== Protein content of untreated mouse embryonic fibroblasts with wild-type eIF2α (rows 1–551 of 7726) ==

Mouse embryonic fibroblasts carrying the normal, phosphorylatable form of eIF2α (serine 51, S/S) were grown in culture without drug and lysed whole for proteomics. These cells are the untreated reference for a study of halofuginone, an inhibitor of the prolyl-tRNA synthetase activity of EPRS that activates the integrated stress response through GCN2 and eIF2α phosphorylation.

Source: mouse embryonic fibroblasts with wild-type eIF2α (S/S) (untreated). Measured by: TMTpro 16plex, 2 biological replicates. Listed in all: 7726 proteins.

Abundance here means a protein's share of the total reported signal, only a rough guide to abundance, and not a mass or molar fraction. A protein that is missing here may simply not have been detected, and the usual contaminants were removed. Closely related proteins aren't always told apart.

symbol	share (%)
Ahnak	1
Myh9	0.69
Plec	0.63
Vim	0.45
Actb	0.41
Hspa8	0.38
Hsp90ab1	0.38
Eef2	0.38
Flna	0.34
Eef1a1	0.31
Sptan1	0.3
Flnb	0.3
Ppia	0.29
Dync1h1	0.29
Pkm	0.28
P4hb	0.28
Vcp	0.27
Eno1	0.26
Col1a1	0.26
Tubb4b/Tubb4a	0.25
Fn1	0.25
Gapdh	0.25
Tln1	0.25
Hspd1	0.24
Fasn	0.22
Pgk1	0.22
Sptbn1	0.22
Cltc	0.21
Hspa5	0.2
Tuba1c/Tuba8	0.2
Col12a1	0.2
Myof	0.19
Top2a	0.19
Lmna	0.18
Hsp90b1	0.18
Vcl	0.18
Ywhae	0.18
Stip1	0.18
Pdia3	0.17
Msn	0.17
Hspa4	0.17
Actn4	0.17
Anxa1	0.17
Calr	0.16
Flnc	0.16
Myh10	0.16
Hnrnpa2b1	0.16
Ckap5	0.15
Eif4g1	0.15
Snrnp200	0.15
Canx	0.15
Hspa9	0.15
Eprs1	0.15
Gcn1	0.14
Hsp90aa1	0.14
Cct8	0.14
Serpinh1	0.14
Cct5	0.14
Prpf8	0.14
Tpm1	0.14
Pabpc1	0.13
Cct3	0.13
Ranbp2	0.13
Gdi2	0.13
Anxa2	0.13
Ddx5	0.13
Uba1	0.13
Hnrnpu	0.13
Prdx1	0.13
Kpnb1	0.13
Smc2	0.13
Ddb1	0.13
Fscn1	0.12
Atp5f1b	0.12
Nme2	0.12
Lrp1	0.12
Rpl4	0.12
Txn	0.12
Rpl5	0.12
Lgals1	0.12
Eif4a1	0.12
Cct2	0.12
Ncl	0.12
Eef1g	0.12
Mybbp1a	0.12
Col1a2	0.11
Tcp1	0.11
Cad	0.11
Got2	0.11
Anxa6	0.11
Hsph1	0.11
Syncrip	0.11
Hdlbp	0.11
Pdia4	0.11
H4c1	0.11
Cct7	0.11
Tpr	0.11
Lrpprc	0.1
Hnrnpk	0.1
Cald1	0.1
Cct4	0.1
Hnrnpa3	0.1
Atp2a2	0.1
Smarca5	0.1
Ipo5	0.1
Cand1	0.1
Calu	0.1
Copa	0.1
H2bc12/H2bc7	0.1
Rrbp1	0.099
Fkbp4	0.099
Smc1a	0.099
Snd1	0.098
Actn1	0.097
Ubr4	0.097
Slc25a4	0.095
Hmgb1	0.094
Smc3	0.094
Hnrnpl	0.094
Cfl1	0.094
Vars1	0.093
Psmd2	0.093
Eftud2	0.093
Rars1	0.093
Gart	0.093
Impdh2	0.092
Rpsa	0.092
Mdh2	0.092
Ldha	0.092
Utrn	0.092
Macf1	0.091
Abce1	0.091
Atic	0.091
Tpm4	0.091
Sfpq	0.09
Prdx2	0.09
Chd4	0.09
Tagln2	0.09
Cct6a	0.09
Eif3a	0.089
Serbp1	0.089
Iars1	0.089
Golgb1	0.088
Ddx3x	0.088
Rack1	0.088
Ywhaz	0.087
Ap2b1	0.087
Acly	0.087
Myo1c	0.087
Ddx21	0.086
Rps27a/Ubc	0.086
Nedd4	0.086
G6pdx	0.085
Rps4x	0.085
Copb1	0.085
Sec31a	0.084
Pdcd6ip	0.084
Tars1	0.084
Cse1l	0.084
Ran	0.084
Dnaja2	0.083
Anxa5	0.083
Nudc	0.083
Usp9x	0.082
Prep	0.082
Pgd	0.082
Eif2s2	0.081
Pgam1	0.081
Rps3	0.081
Ssb	0.081
Pfn1	0.081
Smchd1	0.08
Atp5f1a	0.08
Hnrnpm	0.08
Eif3b	0.08
Srsf1	0.079
Ahcy	0.079
Ppid	0.079
Lmnb1	0.079
Dnmt1	0.079
Xpo1	0.079
Sf3a1	0.079
Phgdh	0.078
Aars1	0.078
Rpl3	0.078
Mcm2	0.078
Tkt	0.077
Psmc3	0.077
Iqgap1	0.077
Thbs1	0.076
Numa1	0.076
Atp1a1	0.075
Aldh2	0.075
Wdr1	0.075
Ctnna1	0.075
Ppib	0.075
Actr3	0.074
Ktn1	0.074
Eif5a	0.074
Hyou1	0.074
Rps3a	0.074
Slc25a3	0.074
Psmd1	0.074
Nono	0.074
Cacybp	0.074
Fat2	0.073
Rpn1	0.073
Ddx46	0.073
Pa2g4	0.073
Dhx9	0.072
Calm3/Calm2/Calm1/…	0.072
Prdx6	0.072
Copb2	0.072
Sf3b3	0.072
Ncapd2	0.072
Smc4	0.072
Mcm5	0.072
Pls3	0.071
Rpl7	0.071
Tpm3	0.071
Nsun2	0.07
Epb41l2	0.07
Glg1	0.07
Dhx15	0.07
Nup93	0.07
Aco2	0.07
Rangap1	0.069
Rps11	0.069
Ola1	0.069
Ganab	0.069
Paics	0.069
Hnrnpd	0.069
Lig1	0.068
Mthfd1	0.068
Rplp0	0.068
Naa15	0.068
Rtn4	0.068
Supt16h	0.068
Fabp5	0.067
Trap1	0.067
Parp1	0.067
Tpt1	0.067
Ckap4	0.067
Ecpas	0.067
Uggt1	0.067
Psmc5	0.067
Rps2	0.067
Glud1	0.066
Pdcd11	0.066
Tfrc	0.066
Mcm3	0.066
Kif11	0.066
Yars1	0.066
Ppp2r1a	0.066
Mdn1	0.066
Dars1	0.066
Utp20	0.066
Serpinb6	0.066
H3-5/H3-3a	0.066
Immt	0.065
Rab1a	0.065
Me1	0.065
Gmps	0.065
Dctn1	0.065
Col6a3	0.065
Huwe1	0.065
Txndc5	0.064
Psmc1	0.064
Mthfd1l	0.064
Cnot1	0.064
Vdac1	0.064
Shmt2	0.064
Khsrp	0.064
Dst	0.064
Hnrnpab	0.063
Nasp	0.063
Psap	0.063
Mcm7	0.063
Rpl17	0.063
Gars1	0.063
Capzb	0.063
Eif3c	0.062
Arcn1	0.062
Lrrc59	0.062
Prrc2c	0.062
Syne2	0.062
Copg1	0.062
Mcm6	0.062
Gspt1	0.062
Anxa3	0.061
Rps8	0.061
Oat	0.061
Rnf213	0.061
Psmd11	0.061
Psmd3	0.061
Prkar1a	0.061
Myl12a	0.06
Hnrnph1	0.06
Hnrnpul2	0.06
Aifm1	0.06
Ugp2	0.06
Upf1	0.06
Psmc2	0.06
Pcna	0.06
Rps15	0.06
Cul4b	0.059
Csde1	0.059
Tecr	0.059
Kars1	0.059
Acaca	0.059
Rpl23a	0.058
Hspg2	0.058
Usp5	0.058
Sf3b2	0.058
Rtcb	0.058
Lars1	0.058
Rpl7a	0.058
Cap1	0.058
Rpl10a	0.058
Ehd1	0.058
Hnrnpa1	0.058
Ide	0.058
Cyb5r3	0.057
Tpi1	0.057
Tpm2	0.057
Ugdh	0.057
Lap3	0.057
Arf1/Arf3	0.057
Rcc2	0.057
Kpna2	0.057
Rpa1	0.057
Sf3b1	0.057
Mcm4	0.056
Arhgdia	0.056
Rrm1	0.056
Hnrnpr	0.056
Aldoa	0.056
Txnrd1	0.056
Birc6	0.056
Rps12	0.056
Dock7	0.055
Phb1	0.055
Eif2s3x/Eif2s3y	0.055
Hspe1	0.055
Myl6	0.055
Clip1	0.055
Gsn	0.055
Idh2	0.054
Psmd6	0.054
Thop1	0.054
Park7	0.054
Hadha	0.054
Prmt1	0.054
Kif5b	0.054
Sars1	0.054
Dnajc7	0.053
Heatr1	0.053
Trim28	0.053
Hcfc1	0.053
Strap	0.053
Rnh1	0.053
Cat	0.053
Gpi	0.053
Eif2s1	0.053
Rps5	0.053
Eef1b	0.052
Usp14	0.052
Ppa1	0.052
Dstn	0.052
Nup205	0.052
Dnajb1	0.052
Aldh18a1	0.052
Septin7	0.052
Psmc4	0.052
P4ha1	0.052
Itgb1	0.052
Fus	0.052
Psmd12	0.052
Pdxdc1	0.052
Ctps1	0.052
Mtap	0.051
Matr3	0.051
Pcbp1	0.051
Ddx39a	0.051
Slc25a5	0.051
Ddx1	0.051
Hnrnpf	0.051
Rab7a	0.051
Ranbp1	0.051
Eea1	0.051
Ptma	0.05
Rpl10/Rpl10l	0.05
Cluh	0.05
Eif4g2	0.05
Eif3l	0.05
Pfas	0.05
Caprin1	0.05
Vps35	0.049
Ap2a2	0.049
Cnn3	0.049
Heatr3	0.049
Rplp2	0.049
Tomm70	0.049
Pygb	0.049
Rpl15	0.049
Asns	0.049
Etf1	0.048
Cul1	0.048
Pds5b	0.048
Eif3d	0.048
Dnaja1	0.048
Clic4	0.048
Ppp1ca	0.048
Tubb5	0.048
Aimp1	0.047
Anln	0.047
Gstp1/Gstp2	0.047
Nars1	0.047
Ddx42	0.047
Psma4	0.047
G3bp1	0.047
Col5a1	0.047
Tpx2	0.047
Rpl23	0.047
Pitrm1	0.047
Tln2	0.046
Sdha	0.046
Tagln	0.046
Nes	0.046
Ttll12	0.046
Akr1b1	0.046
Polr2a	0.046
Xpo5	0.046
Mki67	0.046
Ywhaq	0.046
Nup155	0.046
Cavin1	0.046
Ptbp1	0.046
Col6a1	0.046
Puf60	0.046
Rpl6	0.045
Psip1	0.045
Eif4b	0.045
Ywhag	0.045
Cdk1	0.045
Tnpo1	0.045
Ogdh	0.045
S100a4	0.045
Vapa	0.044
Myo5a	0.044
Capza2	0.044
Mars1	0.044
Rdx	0.044
Cs	0.044
Nrdc	0.044
Sf3a3	0.044
Tmpo	0.044
Por	0.044
Top2b	0.044
Fubp1	0.044
Nup98	0.044
Bcap31	0.044
Rps9	0.044
Apex1	0.044
Skp1	0.044
Psma7	0.043
H2ac20/Hist2h2aa1	0.043
Cip2a	0.043
Nploc4	0.043
Fermt2	0.043
Stat3	0.043
Psmd13	0.043
Ruvbl2	0.043
S100a11	0.042
Actg1	0.042
Map4	0.042
Umps	0.042
Pabpc4	0.042
Prpf6	0.042
Hmgcs1	0.042
Nsf	0.042
Rad50	0.042
Tufm	0.042
Eef1d	0.042
Srrt	0.042
Gfpt1	0.042
Cnn2	0.042
C1qbp	0.042
Atp5pd	0.042
Ddx23	0.042
Get3	0.042
Ruvbl1	0.042
Hars1	0.042
Emc1	0.041
Dbi	0.041
Gbf1	0.041
Prpf19	0.041
Akr1a1	0.041
Psmc6	0.041
Mprip	0.041
Uso1	0.041
Prkaca	0.041
Kif4	0.041
Rps6	0.041
Rps13	0.041
Nap1l1	0.041
Eif5b	0.041
Capn2	0.041
Prdx5	0.041
Prrc2a	0.041
Gsto1	0.041
Sart3	0.041
Ppfibp1	0.04
Nfix	0.04
Gpd2	0.04
Psat1	0.04
Rpl13a	0.04
U2surp	0.04
Fh	0.04
Qars1	0.04
Anxa4	0.04
Oxct1	0.04
Ctsd	0.04
Tpp2	0.04
Abcf2	0.04
Septin11	0.04
Ak2	0.04
Abcf1	0.04
Dync1li1	0.04
Fat1	0.04
Tjp1	0.04
Nat10	0.04
Mapre1	0.04
Btf3	0.04
Rps16	0.04
Ncam1	0.04
Eif3i	0.04
Ccar1	0.039
Api5	0.039
Npm1	0.039
Dek	0.039
Nop58	0.039
Set	0.039
Ube4b	0.039
Got1	0.039
Acin1	0.039
Naca	0.039
Rad23a	0.039
Sec23b	0.039
Zyx	0.039
Ptpn23	0.038

Large cytoskeletal proteins such as AHNAK, myosin-9, plectin, vimentin and filamins lead the ranking, alongside translation elongation factors and chaperones. Collagen I and XII chains and fibronectin near the top reflect the extracellular matrix that fibroblasts make.